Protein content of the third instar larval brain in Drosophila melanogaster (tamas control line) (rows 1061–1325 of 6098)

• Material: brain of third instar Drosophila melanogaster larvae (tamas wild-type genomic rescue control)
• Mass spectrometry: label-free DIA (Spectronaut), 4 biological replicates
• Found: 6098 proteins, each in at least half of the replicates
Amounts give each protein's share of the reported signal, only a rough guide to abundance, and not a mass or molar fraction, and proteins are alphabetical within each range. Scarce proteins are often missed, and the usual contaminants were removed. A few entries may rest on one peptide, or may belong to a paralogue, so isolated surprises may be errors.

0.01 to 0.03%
• Lysosomal Pro-X carboxypeptidase (38C.55)
• Tyrosine-protein kinase Abl (Abl)
• ATP-dependent RNA helicase abstrakt (abs)
• Carboxylic ester hydrolase (Ace)
• Acyl-CoA synthetase long-chain, isoform J (Acsl)
• Argonaute-1, isoform A (AGO1)
• Probable aminoacyl tRNA synthase complex-interacting multifunctional protein 2 (AIMP2)
• Adenylate kinase 1 (Ak1)
• RAC serine/threonine-protein kinase (Akt)
• Apoptosis-linked gene-2 (Alg-2)
• COP9 signalosome complex subunit 2 (alien)
• ALG-2 interacting protein X (ALiX)
• Catenin alpha (alpha-Cat)
• Phenylalanine--tRNA ligase alpha subunit (alpha-PheRS)
• Putative RNA-binding protein Alsin2 (Alsin2)
• IP13529p (anon-21Cb)
• Calcium load-activated calcium channel (anon-37B-2)
• RE33981p (anon-EST:Posey268)
• Carboxypeptidase (anon-WO02059370.13)
• Annexin B10 (AnxB10)
• Aldehyde oxidase 3, isoform A (AOX3)
• Adaptor protein complex 1, mu subunit (AP-1mu)
• Apolipophorins (apolpp)
• Aps, isoform A (Aps)
• BcDNA.GH10614 (Ar3)
• ADP-ribosylation factor GTPase activating protein 3, isoform E (ArfGAP3)
• Probable arginine--tRNA ligase, cytoplasmic (ArgRS)
• Aspartyl-tRNA synthetase, mitochondrial, isoform D (AspRS-m)
• OCIA domain-containing protein 1 (asrij)
• Autophagy-related 3 (Atg3)
• Ataxin-2 homolog (Atx2)
• BcDNA.LD23634 (BcDNA.LD23634)
• Heat shock factor-binding protein 1 (BcDNA:RE36920)
• Broad-complex core protein isoform 6 (br)
• U5 small nuclear ribonucleoprotein 200 kDa helicase (Brr2)
• Bub3, isoform A (Bub3)
• Calpain-A (CalpA)
• RNA-binding protein cabeza (caz)
• Hsp90 co-chaperone Cdc37 (Cdc37)
• Cdc42 homolog (Cdc42)
• Cell division cycle 5, isoform A (Cdc5)
• Probable protein phosphatase CG10417 (CG10417)
• Mitochondrial import inner membrane translocase subunit TIM44 (CG117799)
• Probable peptidyl-tRNA hydrolase 2 (CG1307)
• RE70333p (cg1316)
• Uncharacterized protein, isoform C (CG31367)
• UPF0587 protein CG4646 (CG4646)
• Esterase CG5412 (CG5412)
• Zinc finger CCCH domain-containing protein 15 homolog (CG8635)
• glutamyl aminopeptidase (CG8775)
• 26S proteasome non-ATPase regulatory subunit 9 (CG9588)
• CHOp24, isoform A (CHOp24)
• Probable chitinase 2 (Cht2)
• Signal sequence receptor subunit gamma (CK01296)
• Casein kinase II subunit alpha (CkIIalpha)
• Casein kinase II beta subunit, isoform J (CkIIbeta)
• Caseinolytic protease chaperone subunit, isoform C (ClpX)
• CNMamide receptor (CNMaR)
• Coronin (coro)
• Centrosome-associated zinc finger protein Cp190 (Cp190)
• COP9 signalosome complex subunit 5 (CSN5)
• COP9 signalosome complex subunit 7 (CSN7)
• Cleavage stimulation factor 64 kD subunit (CstF64)
• Cathepsin B1, isoform A (CtsB)
• Cathepsin L1 (CtsL1)
• Cullin 3, isoform F (Cul3)
• Bis(5'-nucleosyl)-tetraphosphatase [asymmetrical] (Datp)
• Derlin (Der-2)
• Diuretic hormone class 2 (Dh31)
• ATP-dependent RNA helicase DHX15 homolog (Dhx15)
• Cytochrome P450 302a1, mitochondrial (dib)
• Dis3, isoform A (Dis3)
• Disks large 1 tumor suppressor protein (dlg1)
• LD28549p (Dmel\CG10973)
• Guanylate kinase (Dmel\CG11811)
• Uncharacterized protein (Dmel\CG12643)
• GH07444p (Dmel\CG1309)
• Bleomycin hydrolase (Dmel\CG1440)
• GEO04055p1 (Dmel\CG15012)
• Uncharacterized protein, isoform B (Dmel\CG15824)
• GH20817p (Dmel\CG1648)
• ATP-binding cassette sub-family F member 1 (Dmel\CG1703)
• GEO07393p1 (Dmel\CG17124)
• Peptidyl-prolyl cis-trans isomerase (Dmel\CG17266)
• tRNA:m(4)X modification enzyme TRM13 (Dmel\CG18048)
• RNA-binding motif protein 42 (Dmel\CG2931)
• Protein arginine N-methyltransferase 6 (Dmel\CG32152)
• LD24968p (Dmel\CG3847)
• LD12305p (Dmel\CG4115)
• S-formylglutathione hydrolase (Dmel\CG4390)
• Protein G12 (Dmel\CG4409)
• FI03653p (Dmel\CG6230)
• Protein quiver (Dmel\CG7781)
• RNA helicase (Dmel\CG7878)
• U6 snRNA-associated Sm-like protein LSm6 (Dmel\CG9344)
• RH17287p (Dmel\CG9360)
• GEO08445p1 (Dmel\CG9686)
• Queuosine salvage protein (Dmel\CG9752)
• Putative peptidyl-prolyl cis-trans isomerase dodo (dod)
• Growth factor receptor-bound protein 2 (drk)
• Segment polarity protein dishevelled (dsh)
• F-box-like/WD repeat-containing protein ebi (ebi)
• Transmembrane emp24 domain-containing protein eca (eca)
• Ech1
• Eukaryotic translation initiation factor 5 (eIF5)
• Eukaryotic translation initiation factor 5B (eIF5B)
• Elongator complex protein 3 (Elp3)
• ER membrane protein complex subunit 1 (EMC1)
• Peptidylprolyl isomerase (Fkbp14)
• Serine/threonine-protein phosphatase 4 regulatory subunit 3 (flfl)
• Forkhead box K, isoform P (FoxK)
• Frequenin-1 (Frq1)
• Frizzled-2 (fz2)
• Acid beta-galactosidase (Gal)
• Tubulin gamma-1 chain (gammaTub23C)
• Trifunctional purine biosynthetic protein adenosine-3 (Gart)
• Enhancer of mRNA-decapping protein 4 homolog (Ge-1)
• Glyoxalase I (Glo1)
• Structural maintenance of chromosomes protein (glu)
• Probable GDP-L-fucose synthase (Gmer)
• Nuclear pore membrane glycoprotein 210 (Gp210)
• GIGYF family protein Gyf (Gyf)
• Membrane-associated protein Hem (Hem)
• Hephaestus, isoform C (heph)
• Histidine--tRNA ligase (HisRS)
• Houki (Hou)
• Hat-trick, isoform D (htk)
• E3 ubiquitin-protein ligase hyd (hyd)
• Anaphase-promoting complex subunit 5 (ida)
• 20-hydroxyecdysone protein (ImpE2)
• Sex-regulated protein janus-A (janA)
• J domain-containing protein (jdp)
• Jing interacting gene regulatory 1, isoform A (jigr1)
• Kinesin light chain (Klc)
• Lethal (2) 05714, isoform B (l(2)05714)
• LP14345p (l(3)neo38)
• U6 snRNA-associated Sm-like protein LSm8 (l(3)neo7)
• La-related protein 1 (larp)
• Licorne (lic)
• Lysine ketoglutarate reductase (LKRSDH)
• Longitudinals lacking protein-like (lolal)
• Larval serum protein 1 alpha chain (Lsp1alpha)
• Larval serum protein 1 gamma chain (Lsp1gamma)
• Mitotic spindle assembly checkpoint protein MAD2A (mad2)
• Multidrug resistance protein homolog 65 (Mdr65)
• Enoyl-[acyl-carrier-protein] reductase, mitochondrial (Mecr)
• Nucleoprotein TPR (Mgtor)
• Myosin heavy chain, muscle (Mhc)
• Myosin regulatory light chain 2 (Mlc2)
• MMS19 nucleotide excision repair protein (Mms19)
• Mitochondrial ribosomal protein L44 (mRpL44)
• ATP synthase protein 8 (mt:ATPase8)
• Serine/threonine-protein kinase mTor (mTor)
• NADH dehydrogenase [ubiquinone] 1 alpha subcomplex subunit 8 (ND-19)
• Complex I-B14.5a (ND-B14.5A)
• Complex I-B17 (ND-B17)
• NADH dehydrogenase [ubiquinone] 1 beta subcomplex subunit 10 (ND-PDSW)
• HL01062p (nebu)
• E3 ubiquitin-protein ligase Nedd-4 (Nedd4)
• Neprilysin-like 5 (Nepl5)
• Nucleolar GTP-binding protein 1 (Non1)
• H/ACA ribonucleoprotein complex subunit 3 (Nop10)
• Not1, isoform H (Not1)
• Neuropeptide-like 1, isoform C (Nplp1)
• Nucleolar GTP-binding protein 2 (Ns2)
• BcDNA.GH11023 (Nulp1)
• Nuclear pore complex protein Nup98-Nup96 (Nup98-96)
• O-GlcNAcase (Oga)
• Dynamin-like 120 kDa protein, form S1 (Opa1)
• Trithorax group protein osa (osa)
• Otefin (Ote)
• Otopetrin-like a, isoform A (OtopLa)
• Cytochrome b-c1 complex subunit 9 (ox)
• P24-related-1, isoform A (p24-1)
• LD29223p (par-6)
• Proton-coupled amino acid transporter-like protein pathetic (path)
• cGMP-specific 3',5'-cyclic phosphodiesterase (Pde6)
• Pyruvate dehydrogenase E1 component subunit alpha (Pdha)
• Protein penguin (peng)
• N-acetylgalactosaminyltransferase 7 (Pgant7)
• Proteasome inhibitor PI31 subunit (PI31)
• Phosphatidylinositol 5-phosphate 4-kinase, isoform A (PIP4K)
• Protein kinase C (Pkc98E)
• Phospholipase A2 activator protein, isoform A (Plap)
• GM01519p (Pld3)
• Plexin A, isoform A (PlexA)
• Protein purity of essence (poe)
• Serine/threonine-protein phosphatase 4 catalytic subunit (Pp4-19C)
• Protein-serine/threonine phosphatase (PpD3)
• Papilin (Ppn)
• Pericardin (prc)
• Prominin, isoform E (prom)
• Proteasome subunit alpha type-7-1 (Prosalpha4)
• Proteasome subunit alpha type (Prosalpha6T)
• Pre-mRNA processing factor 8 (Prp8)
• thioredoxin-dependent peroxiredoxin (Prx4)
• Phagocyte signaling-impaired protein (psidin)
• MICOS complex subunit MIC13 homolog QIL1 (QIL1)
• GH05812p (qkr58E-1)
• QKR58E-3 (qkr58E-3)
• Small monomeric GTPase (Rap2l)
• LD23155p (Rbpn-5)
• Replication factor C subunit 3 (RfC3)
• Mitogen-activated protein kinase ERK-A (rl)
• Receptor mediated endocytosis 8, isoform B (Rme-8)
• Ribonucleoside-diphosphate reductase large subunit (RnrL)
• Relative of woc, isoform C (row)
• CG9273 protein (RPA2)
• GEO08380p1 (RPA3)
• IP16805p (RpL7-like)
• 26S proteasome non-ATPase regulatory subunit 8 (Rpn12)
• RNA-binding protein Rsf1 (Rsf1)
• NAD(P)H oxidoreductase RTN4IP1, mitochondrial (Rtn4ip1)
• LD34181p (SA1)
• S-adenosylmethionine synthase (Sams)
• Probable N-acetyltransferase san (san)
• Integrin alpha-PS3 (scb)
• Succinyl-CoA:3-ketoacid-coenzyme A transferase, mitochondrial (Scot)
• Thioredoxin reductase-like selenoprotein T homolog CG3887 (SelT)
• CG7484 protein (Sep15)
• Septin-2 (Septin2)
• Branchpoint-bridging protein (SF1)
• Splicing factor 3A subunit 1 (Sf3a1)
• Splicing factor 3b subunit 1, isoform A (Sf3b1)
• Pyridoxal 5'-phosphate synthase (sgll)
• Sh3beta, isoform E (Sh3beta)
• Charged multivesicular body protein 4 (shrb)
• Sin3A, isoform G (Sin3A)
• E3 ubiquitin-protein ligase sina (sina)
• Probable small nuclear ribonucleoprotein Sm D2 (SmD2)
• Synaptosomal-associated protein 25 (Snap25)
• GH08712p (Snr1)
• FI18122p1 (Snx1)
• Sorting nexin-3 (Snx3)
• Sorting nexin 6, isoform B (Snx6)
• Spermidine synthase, isoform A (SpdS)
• Jak pathway signal transduction adaptor molecule (Stam)
• Cytoplasmic dynein 1 intermediate chain (sw)
• EF-hand domain-containing protein D2 homolog (Swip-1)
• LD07294p (Tap42)
• Mitochondrial transcription factor A, isoform B (TFAM)
• Transcription initiation factor IIB (TfIIB)
• Tryptophanyl-tRNA synthetase (TrpRS)
• Component 3 of promoter of RISC (trsn)
• Tetraspanin (Tsp42Ee)
• RNA-binding protein 8A (tsu)
• Splicing factor U2af 38 kDa subunit (U2af38)
• GEO06356p1 (Uev1A)
• Ubiquitin-fold modifier 1 (Ufm1)
• UDP-glucose:glycoprotein glucosyltransferase (Uggt)
• Uncoordinated 115a, isoform G (Unc-115a)
• RNA-binding protein Unr (Unr)
• Ubiquitin carboxyl-terminal hydrolase 7 (Usp7)
• Protein unzipped (uzip)
• V-type proton ATPase subunit F 1 (Vha14-1)
• LD07162p (vig)
• RE52822p (vlc)
• RH72336p (Vps2)
• Vacuolar protein sorting-associated protein 29 (Vps29)
• Charged multivesicular body protein 5 (Vps60)
• Vacuolar protein sorting-associated protein VTA1 homolog (Vta1)
• WD repeat-containing protein 82 (Wdr82)
• Serine-threonine kinase receptor-associated protein (wmd)
• LD34211p (Ykt6)
• Peptidylprolyl isomerase (zda)